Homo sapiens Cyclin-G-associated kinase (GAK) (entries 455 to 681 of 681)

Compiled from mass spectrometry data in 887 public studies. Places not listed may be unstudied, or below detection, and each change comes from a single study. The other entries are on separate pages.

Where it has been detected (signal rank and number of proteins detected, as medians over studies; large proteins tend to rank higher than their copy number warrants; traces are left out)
cerebral organoids	no. 3100 of 6800 (5 studies, 2500 to 3500)
cerebellum	no. 2200 of 3500 (4 studies, 1100 to 2500)
brain	no. 2700 of 5100 (3 studies, 2400 to 4200)
hepatocytes	no. 2500 of 4600 (4 studies, 2200 to 2900)
neural stem cells	no. 3400 of 8400 (2 studies, 3200 to 3700)
thyroid gland	no. 2400 of 4100 (2 studies, 2200 to 2700)
prostate cancer cells	no. 3700 of 9600 (1 study)
Caki-1 cells	no. 2200 of 3400 (1 study)
dentate gyrus	no. 2600 of 4900 (1 study)
HFF-1 cells	no. 2600 of 4700 (4 studies, 2100 to 4200)
HUVEC-CS cells	no. 2900 of 5900 (1 study)
KG-1 cells	no. 2900 of 6000 (1 study)
MDA-MB-231 cells	no. 3000 of 6400 (14 studies, middle half 2800 to 3700)
colon cancer cells	no. 3000 of 6100 (1 study)
OECM-1 cells	no. 3100 of 6700 (1 study)
KARPAS-45 cells	no. 2200 of 3400 (1 study)
skin tumor	no. 3100 of 6500 (1 study)
SCaBER cells	no. 2800 of 5400 (1 study)
22Rv1 cells	no. 2900 of 5600 (6 studies, 920 to 3600)
induced hepatocytes	no. 3000 of 5900 (1 study)
A549 cells (Homo sapiens with Influenza B virus)	no. 2800 of 5300 (1 study)
mammary epithelial and breast cancer cell lines	no. 2600 of 4300 (1 study)
N/TERT keratinocytes	no. 2700 of 4700 (1 study)
hESC-derived organoids	no. 3300 of 7200 (1 study)
urothelial tumoroids	no. 2400 of 3800 (1 study)
vertebra	no. 3000 of 5700 (1 study)
differentiated neural progenitor cells	no. 3000 of 5900 (1 study)
keratinocytes	no. 2600 of 4200 (4 studies, 2000 to 2900)
breast	no. 3200 of 6600 (2 studies, 2800 to 3600)
HEL92.1.7 cells	no. 3000 of 5800 (1 study)
iPSC-derived neurons	no. 3500 of 7500 (4 studies, 2800 to 4800)
SK-N-BE(2)-C cells	no. 2700 of 4700 (1 study)
A549-ACE2 cells (Homo sapiens with Severe acute respiratory syndrome coronavirus 2)	no. 3000 of 5700 (3 studies, 2400 to 3600)
Huh7 xenograft tumor (Homo sapiens with Mus musculus)	no. 2700 of 4400 (1 study)
pelvis	no. 3000 of 5400 (1 study)
hematopoietic stem cells	no. 2400 of 3500 (1 study)
HEK293A cells	no. 2700 of 4400 (1 study)
SW480 cells	no. 3400 of 6900 (7 studies, 940 to 4100)
pericytes (Homo sapiens with Severe acute respiratory syndrome coronavirus 2)	no. 3300 of 6500 (1 study)
KCNR cells	no. 3800 of 8700 (1 study)
brain organoids (Homo sapiens with Oropouche virus)	no. 2900 of 5200 (1 study)
adrenal gland	no. 3400 of 6900 (2 studies)
pericytes	no. 3300 of 6500 (1 study)
acute myeloid leukemia cells	no. 2700 of 4300 (1 study)
peripheral blood leukocytes	no. 2600 of 4100 (1 study)
HaCaT cells (Homo sapiens with Human alphaherpesvirus 1)	no. 3200 of 5800 (1 study)
NCI-H292 cells	no. 3200 of 6000 (1 study)
umbilical vein endothelial cells	no. 3200 of 5900 (3 studies, 2200 to 3700)
WaGa cells (Homo sapiens with Merkel cell polyomavirus)	no. 2700 of 4200 (1 study)
iPS cells	no. 2600 of 3800 (4 studies, 2100 to 4300)
primary hepatocytes	no. 3100 of 5400 (2 studies, 2900 to 3200)
pericytes (Homo sapiens with Human immunodeficiency virus 1 with Severe acute respiratory syndrome coronavirus 2)	no. 3400 of 6500 (1 study)
brainstem	no. 2700 of 4000 (1 study)
U2OS cells	no. 3700 of 7400 (9 studies, middle half 3100 to 4500)
pluripotent stem cells	no. 3200 of 5600 (1 study)
A549-ACE2 cells (Homo sapiens with Severe acute respiratory syndrome-related coronavirus)	no. 3200 of 5700 (1 study)
SK-N-BE(2) cells	no. 3500 of 6600 (2 studies, 2900 to 4000)
mobilized peripheral blood CD34+ cells	no. 3900 of 8300 (1 study)
vertebra bone marrow	no. 3200 of 5400 (1 study)
carotid atherosclerotic plaque	no. 2900 of 4400 (1 study)
PANC-1 cells	no. 3700 of 7200 (4 studies, 1500 to 5700)
soleus muscle	no. 3300 of 5800 (1 study)
PC-3 cells	no. 3600 of 6600 (8 studies, middle half 2200 to 3900)
iPSC-derived cardiomyocytes	no. 3500 of 6400 (2 studies, 3300 to 3700)
ES-2 cells	no. 3100 of 4800 (1 study)
cortical organoids	no. 3100 of 4900 (3 studies, 2100 to 3400)
neural progenitor cells	no. 3800 of 7500 (2 studies, 3000 to 4600)
bladder cancer cell lines	no. 3100 of 4900 (1 study)
LP-1 cells	no. 4000 of 8100 (1 study)
A549 cells (Homo sapiens with Human adenovirus C serotype 5)	no. 3300 of 5600 (1 study)
KURAMOCHI cells	no. 3200 of 5100 (1 study)
MEG-01 cells	no. 3800 of 7300 (2 studies, 3400 to 4200)
cardiac organoids	no. 3600 of 6600 (1 study)
OVSAHO cells	no. 3100 of 5000 (1 study)
iPSC-derived cardiomyocyte differentiation culture	no. 3000 of 4400 (1 study)
NIH:OVCAR-3 cells	no. 3100 of 4900 (1 study)
2-cell embryo	no. 3500 of 6100 (1 study)
OV81.2 cells	no. 3800 of 7200 (1 study)
articular chondrocytes	no. 3800 of 7200 (1 study)
hippocampal graft (Homo sapiens with Mus musculus)	no. 3900 of 7600 (1 study)
skull	no. 3200 of 5100 (1 study)
SK-N-SH cells (Homo sapiens with Severe acute respiratory syndrome coronavirus 2)	no. 3100 of 4600 (1 study)
A549-ACE2 cells	no. 3400 of 5700 (3 studies, 2300 to 3500)
IGROV1 cells	no. 3300 of 5200 (1 study)
RPMI-8226 cells	no. 3600 of 6200 (2 studies, 2800 to 4300)
SU.86.86 cells	no. 4100 of 7900 (1 study)
OVCAR-3 cells	no. 4300 of 8700 (2 studies, 3700 to 4800)
Merkel cell carcinoma xenograft tumor (Homo sapiens with Mus musculus)	no. 4700 of 11000 (1 study)
SK-MEL-147 cells	no. 4100 of 8000 (1 study)
pelvis bone marrow	no. 3500 of 5500 (1 study)
JHOC-5 cells	no. 3900 of 6900 (2 studies, 3200 to 4500)
DU145 cells	no. 3700 of 6200 (2 studies, 3600 to 3800)
HEL cells	no. 3500 of 5500 (1 study)
HMC3 cells	no. 4300 of 8100 (2 studies, 3600 to 4900)
NCI-H1975 cells	no. 4200 of 7900 (1 study)
LGG275 astrocytoma cells	no. 3500 of 5300 (1 study)
midbrain organoids	no. 3800 of 6300 (1 study)
choroid plexus organoids	no. 3900 of 6300 (1 study)
thoracic aorta	no. 4100 of 6800 (1 study)
SK-MEL-2 cells	no. 4000 of 6600 (1 study)
IMR-90 cells	no. 4300 of 7500 (1 study)
A431 cells	no. 4500 of 8000 (2 studies, 4400 to 4600)
iPSC-derived midbrain dopaminergic neurons	no. 4200 of 6800 (2 studies, 3400 to 4900)
iPSC-derived midbrain progenitor cells	no. 4200 of 6700 (1 study)
BLM cells	no. 4500 of 7700 (1 study)
KYSE-270 cells	no. 4700 of 8300 (1 study)
double-positive cells	no. 3900 of 5800 (1 study)
cultured adipocytes	no. 4100 of 6000 (1 study)
neurons	no. 4000 of 5800 (1 study)
N/TERT-1 keratinocytes	no. 4400 of 6900 (1 study)
LPS141 cells	no. 4300 of 6600 (1 study)

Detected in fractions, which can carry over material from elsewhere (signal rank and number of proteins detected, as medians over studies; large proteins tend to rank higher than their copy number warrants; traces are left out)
Huh7 cells, cytoplasm	no. 580 of 5700 (1 study)
H1299 cells, nuclear inclusions	no. 540 of 3300 (1 study)
fibroblasts, cytosol	no. 750 of 6100 (1 study)
fibroblasts, cytosol (Homo sapiens with Murine respirovirus)	no. 790 of 5900 (1 study)
cerebral cortex, synaptoneurosomes	no. 930 of 5400 (1 study)
naive pluripotent stem cells, chromatin	no. 960 of 5600 (1 study)
angular gyrus, sarkosyl-insoluble fraction	no. 1200 of 7500 (1 study)
fibroblasts, organelles (Homo sapiens with Murine respirovirus)	no. 1200 of 6700 (1 study)
fibroblasts, organelles	no. 1200 of 6700 (1 study)
white matter, extracellular vesicles	no. 890 of 3500 (1 study)
brain white matter, myelin	no. 1100 of 4600 (1 study)
metastatic melanoma tissue, extracellular vesicles	no. 1300 of 6000 (1 study)
K562 cells, NP-40-soluble fraction	no. 1400 of 5400 (1 study)
Jurkat cells, extracellular vesicles	no. 1300 of 4600 (1 study)
cerebral cortex, microvessels	no. 1800 of 6100 (1 study)

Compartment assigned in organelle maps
cytosol	NCI-H2009 cells, SGBS adipocytes, THP-1 cells, iNeurons

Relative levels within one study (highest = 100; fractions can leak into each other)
MCF7 cells 100, HCC1187 cells 84, HCC70 cells 70, HCC1954 cells 67, down to HCC1937 cells 50
HCC1419 cells 100, MCF7 cells 81, BT-20 cells 75, SUM149PT cells 75, down to HCC1143 cells 48
HCC2157 cells 100, SUM185PE cells 95, HCC1599 cells 79, BT-549 cells 75, down to HCC1937 cells 41
SKM-1 cells 100, OCI-AML5 cells 76, EOL-1 cells 76, PL-21 cells 75, down to HEL92.1.7 cells 18
SK-MEL-1 cells 100, A375 cells 68, G-361 cells 51, SK-MEL-3 cells 40, down to RPMI-7951 cells 22
TT cells 100, COR-L24 cells 87, SU.86.86 cells 40, KYSE-270 cells 28
HCT116 cells 100, RPE1 cells 72, HEK293T cells 67, U2OS cells 28
Hep3B cells 100, Huh7 cells 95, HLE cells 93, PH5CH hepatocytes 74, down to SNU-387 cells 43
MCF7 cells 100, SK-MEL-2 cells 68, Jurkat cells 64, NCI-H2030 cells 52, down to LPS141 cells 27
HPAC cells 100, Panc 10.05 cells 71, AsPC-1 cells 69, PANC-1 cells 63, down to MIA PaCa-2 cells 33
Hep3B cells 100, Huh7 cells 96, HLE cells 93, PH5CH cells 74, down to SNU-387 cells 43
CaOV3 cells 100, ES-2 cells 44, NIH:OVCAR-3 cells 42, KURAMOCHI cells 41, down to SK-OV-3 cells 34
fractions of neural stem cells: cytosol 100, whole 80, nucleus 50

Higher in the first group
human 22Rv1 prostate cancer cells vs human RWPE-1 benign prostate epithelial cells | 22Rv1 prostate cancer cells vs benign RWPE-1 cells, both in MEM | 1.7-fold (n=3)
surgically resected breast tissue from patients with triple-negative breast cancer | triple-negative breast tumor vs matched adjacent non-tumor tissue | 1.6-fold (n=9)
crude chromatin fraction of human HEK293 cells | heat shock vs control | 1.7-fold (n=3)
human HT-29 colorectal adenocarcinoma cells | 25 µM mitragynine (24 h) vs DMSO vehicle | 1.5-fold (n=5)
human HT-29 colorectal adenocarcinoma cells | 50 µM mitragynine (24 h) vs DMSO vehicle | 1.6-fold (n=5)
human hiPSC-derived Ngn2-induced neurons vs human hiPSCs | Ngn2-induced neurons (18 days) vs hiPSCs | 1.6-fold (n=2)
human iPSC-derived NGN2-induced glial-free excitatory neurons (igNeurons) differentiated from iPSCs | 9 days of differentiation vs undifferentiated iPSCs | 1.7-fold (n=3)
human jejunal enteroids derived from adult stem cells | basal-out suspension culture vs Matrigel culture, both in differentiation medium for 6 days | 2.2-fold (n=4)
human jejunal enteroids derived from adult stem cells | apical-out suspension culture vs Matrigel culture, both in differentiation medium for 6 days | 1.9-fold (n=4)
human K029A melanoma cells | chronic BRAF-inhibitor resistant vs parental, both DMSO-treated | 1.8-fold (n=3)
human LNCaP prostate cancer cells vs human RWPE-1 benign prostate epithelial cells | LNCaP prostate cancer cells vs benign RWPE-1 cells, both in MEM | 1.8-fold (n=3)
human MDA-MB-231 breast cancer cells | palbociclib (7 days) vs DMSO, serum-free medium for the last 24 h | 1.3-fold (n=3)
human MDA-MB-231 triple-negative breast cancer cells | radioresistant vs parental (radiosensitive) | 1.6-fold (n=3)
primary human myotubes differentiated in culture from skeletal muscle myoblasts in serum-free medium | IGF1 supplementation vs none, day 9 of differentiation | 2.5-fold (n=4)
human NCI-H510 small cell lung cancer cells with doxycycline-inducible ONECUT2 | ONECUT2 induction with doxycycline vs uninduced | 1.9-fold (n=4)
neural progenitor cells differentiated from human induced pluripotent stem cells vs human induced pluripotent stem cells | neural progenitor cells vs pluripotent stem cells | 2-fold (n=6)
human PC3 prostate cancer cells vs human RWPE-1 benign prostate epithelial cells | PC3 prostate cancer cells vs benign RWPE-1 cells, both in MEM | 1.8-fold (n=3)
sonicate fluid from arthroplasty components removed at revision surgery from people | periprosthetic joint infection vs non-infectious arthroplasty failure | 1.7-fold (n=24)
human naive pluripotent stem cells differentiated in 2D culture toward trophectoderm | 2% DMSO vs N2B27 medium without DMSO | 1.5-fold

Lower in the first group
primary B cells isolated from human peripheral blood and cultured | EBV infection (4 days) vs uninfected | 1.4-fold (n=3)
primary B cells isolated from human peripheral blood and cultured | EBV infection (7 days) vs uninfected | 1.4-fold (n=3)
primary B cells isolated from human peripheral blood and cultured | EBV infection (14 days) vs uninfected | 1.4-fold (n=3)
primary B cells isolated from human peripheral blood and cultured | EBV infection (28 days) vs uninfected | 1.4-fold (n=3)
human C3A hepatocellular carcinoma cells | 3D culture vs 2D culture | 1.6-fold (n=3)
human HEK293T cells | cPDS vs untreated | 1.5-fold (n=5)
human HEK293T cells | MG132 vs DMSO in cysteine-free medium | 1.5-fold (n=4)
human imBMEP-A immortalized bone marrow erythroid progenitor cells | day 7 vs day 0 of differentiation | 2.1-fold (n=8)
human Ff-I01 iPSCs differentiated into hepatocyte-like cells in 2D culture | day 7 of differentiation vs day 0 iPSCs | 1.9-fold (n=3)
human Ff-I01 iPSCs differentiated into hepatocyte-like cells in 2D culture | day 9 of differentiation vs day 0 iPSCs | 1.4-fold (n=3)
human Ff-I01 iPSCs differentiated into hepatocyte-like cells in 2D culture | day 11 of differentiation vs day 0 iPSCs | 1.3-fold (n=3)
immortalized human KM155C25 skeletal muscle satellite cells | differentiation day 2 (48 h) vs proliferating myoblasts (day -1) | 1.4-fold (n=3)
immortalized human KM155C25 skeletal muscle satellite cells | differentiation day 3 (72 h) vs proliferating myoblasts (day -1) | 1.6-fold (n=3)
immortalized human KM155C25 skeletal muscle satellite cells | differentiation day 4 (96 h) vs proliferating myoblasts (day -1) | 1.6-fold (n=3)
human LNCaP cells | compound T (48 h) vs DMSO | 1.8-fold (n=3)
human MDA-MB-231 triple-negative breast cancer cells | cisplatin-resistant vs cisplatin-sensitive | 2-fold (n=3)
extracellular vesicles secreted by human MOLM-14 acute myeloid leukemia cells | 100 nM crenolanib vs DMSO control | 1.4-fold (n=3)
extracellular vesicles secreted by human MOLM-14 acute myeloid leukemia cells | 10 nM crenolanib plus 50 nM HPI-1 vs DMSO control | 1.3-fold (n=3)
immortalized human skeletal muscle cells (7304.1 line) in differentiation medium vs immortalized human skeletal muscle cells (7304.1 line) in proliferation medium | differentiation medium vs proliferation medium | 2-fold (n=3)
primary human myotubes differentiated in culture from skeletal muscle myoblasts in serum-free medium | day 10 vs day 1 of differentiation, without IGF1 | 2.1-fold (n=4)
human PaTu-8902 pancreatic cancer cells | 500 nM brequinar (7 days) vs DMSO | 1.6-fold (n=3)
human PaTu-8902 pancreatic cancer cells | 5 uM brequinar (7 days) vs DMSO | 1.7-fold (n=3)
human PC3 cells | compound T (48 h) vs DMSO | 2.2-fold (n=3)
human SW620 colorectal cancer cells | oxaliplatin vs untreated, both with OGT knockdown | quantified only in siOGT (n=3)

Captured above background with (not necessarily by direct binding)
streptavidin pull-downs from human cells expressing miniTurbo-OPTN-GFP | biotin labeling vs no biotin, both after bafilomycin A1 pretreatment | 7.7-fold (n=4)
lncRNA RAP-MS pull-downs from human foreskin fibroblasts lytically infected with HCMV Toledo | RNA1.2 sense probe vs antisense probe | quantified only in RNA1.2 sense (n=2)
BioID1 streptavidin pull-downs from human HEK293T cells | BioID1-LRRK2 pull-down vs BioID1 tag alone | 2.1-fold (n=8)
WEL028 probe streptavidin pull-downs from human HL-60 cells differentiated towards macrophages with PMA (16 nM, 48 h) | WEL028 (1 µM, 48 h) probe pull-down vs DMSO vehicle, FES S700C knock-in | quantified only in S700C WEL028 (n=3)
WEL028 probe streptavidin pull-downs from human HL-60 cells differentiated into neutrophil-like cells | WEL028 (100 nM, 1 h) probe pull-down vs DMSO vehicle, wild-type FES | 13-fold (n=4)
WEL028 probe streptavidin pull-downs from human HL-60 cells differentiated into neutrophil-like cells | WEL028 (100 nM, 1 h) probe pull-down vs DMSO vehicle, FES S700C knock-in | 12-fold (n=4)
anti-AAK1 immunoprecipitates from human hTERT RPE1 cells | anti-AAK1 IP from wild-type vs AAK1 knockout cells | 4.9-fold (n=4)
immunoprecipitates from human induced pluripotent stem cells | anti-G9a pull-down vs control IgG pull-down | quantified only in G9a IP (n=3, technical repeats)
streptavidin pull-downs of biotinylated proteins from human Jurkat T cells | Kv1.3-TurboID fusion pull-down vs non-TurboID control pull-down | quantified only in Kv1.3-TurboID (n=3)
streptavidin pull-downs of biotinylated proteins from human MRC-5/hTERT lung fibroblasts expressing TurboID fusions | IFNAR2-TurboID vs Lyn11-GFP-TurboID, no IFN-α2 | 8.9-fold (n=3)
streptavidin pull-downs of biotinylated proteins from human MRC-5/hTERT lung fibroblasts expressing TurboID fusions | IFNAR2-TurboID vs Lyn11-GFP-TurboID, both with IFN-α2 for 20 min | 11-fold (n=3)
streptavidin pull-downs of biotinylated proteins from human MRC-5/hTERT lung fibroblasts expressing TurboID fusions | IFNAR2-TurboID vs Lyn11-GFP-TurboID, both with IFN-α2 for 60 min | 14-fold (n=3)
XO44 probe pull-downs from human MV4-11 cells | 1 µM XO44 probe vs no probe (DMSO only) | 4.6-fold (n=2)
streptavidin pull-downs from human NB4 promyelocytic leukemia cells differentiated with ATRA for 7 days | BirA-KINDLIN3 vs wild type, both with biotin | 3.2-fold (n=3)
anti-ITM2B immunoprecipitates from post-mortem human retina | mouse anti-ITM2B pull-down vs mouse IgG control | 9.2-fold (n=3, technical repeats)
streptavidin pull-downs from human SH-SY5Y cells stably expressing myc-APEX2-CCNF | APEX2-CCNF biotinylation with biotin-phenol vs without biotin-phenol | quantified only in with biotin-phenol (n=3)
anti-HA pull-downs from human SH-SY5Y cells stably expressing HA-FLAG-tagged proteins | HA-FLAG-CCNF pull-down vs HA-FLAG-TBC1D7 pull-down | quantified only in CCNF bait (n=3)

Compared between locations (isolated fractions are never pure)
Homo sapiens HEK293F cells | nuclear fraction vs cytoplasmic fraction | 1.6-fold lower (n=4)
Homo sapiens | HepG2 cells vs PH5CH hepatocytes | 1.6-fold lower (n=3)
Homo sapiens | HUVECs vs iPSCs | 2-fold higher (n=3)
Homo sapiens iPSC-derived cortical neurons | neurites vs somata, wild-type ZNF804A | 1.7-fold higher (n=5)
Homo sapiens | KURAMOCHI vs CAOV3 cells | 2.4-fold lower (n=6)
human neural stem cells | nucleus vs whole cell input | 1.6-fold lower (n=4)
human neural stem cells | nucleus vs cytosol | 2-fold lower (n=4)

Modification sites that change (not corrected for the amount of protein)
K1278 acetylation (O14976): human HAP1 cells | MS-275 (3 µM, 24 h) vs untreated | 1.3-fold higher (n=3)
K1278 acetylation (O14976): human HAP1 cells | HDAC3 knockout with catalytically inactive HDAC3 vs wild type | 1.3-fold lower (n=3)
S1154 phosphorylation (O14976): human ML-1 cells | 10% serum (10 min) vs untreated | 22-fold higher (n=4)
S16 phosphorylation (O14976): human HCT116 cells | Salmonella infection (30 min) vs uninfected | 4-fold higher (n=3)
S16 phosphorylation (O14976): human HCT116 cells | Salmonella infection (2 h) vs uninfected | 2.8-fold higher (n=3)
S16 phosphorylation (O14976): human ML-1 cells | 10% serum (10 min) vs untreated | 2.1-fold higher (n=4)
S73 phosphorylation (O14976): human pancreatic ductal adenocarcinoma cells | copanlisib (24 h) vs vehicle control (24 h) | 2-fold higher (n=3)
S73 phosphorylation (O14976): human pancreatic ductal adenocarcinoma cells | copanlisib plus subasumstat (24 h) vs vehicle control (24 h) | 2-fold higher (n=3)
S73 phosphorylation (O14976): human retinal pigment epithelial cells | USP7 inhibitor (2 h) vs untreated | 2.2-fold higher (n=3)
S73 phosphorylation (O14976): human retinal pigment epithelial cells | USP7 inhibitor (4 h) vs untreated | 3.8-fold higher (n=2)
S73 phosphorylation (O14976): human retinal pigment epithelial cells | okadaic acid vs untreated | 1.7-fold higher (n=3)
S780 phosphorylation (O14976): human DLD-1 cells | 10% serum (10 min) vs untreated | 4.5-fold higher (n=4)
S780 phosphorylation (O14976): human NCI-H358 lung cancer cells | MRTX1257 (24 h) vs DMSO | 1.3-fold lower (n=4)
S826 phosphorylation (O14976): human foreskin fibroblast HFF-1 cells | monkeypox virus infection (24 h) vs mock | 2-fold lower (n=5)
S826 phosphorylation (O14976): human PANC-1 pancreatic carcinoma cells | vvDD-IL2 vaccinia virus infection vs mock | 1.3-fold lower (n=4)
S829 phosphorylation (O14976): human foreskin fibroblast HFF-1 cells | monkeypox virus infection (24 h) vs mock | 2-fold lower (n=5)
S829 phosphorylation (O14976): human RPE1 epithelial cells | DYRK1B-SFB overexpression (doxycycline, 36 h) vs DYRK1B control line | 1.3-fold higher (n=2)
Y338 phosphotyrosine (O14976): human TMD8 lymphoma cells expressing BTK | pirtobrutinib vs DMSO in wild-type BTK cells | 2.8-fold lower (n=2)
Y338 phosphotyrosine (O14976): human TMD8 lymphoma cells expressing BTK | pirtobrutinib vs DMSO in BTK L528W cells | 2.4-fold lower (n=3)
Y403 phosphorylation (O14976): human BL-2 Burkitt lymphoma cells | 30 min anti-IgM stimulation vs unstimulated, both with DMSO solvent | 1.9-fold higher (n=2)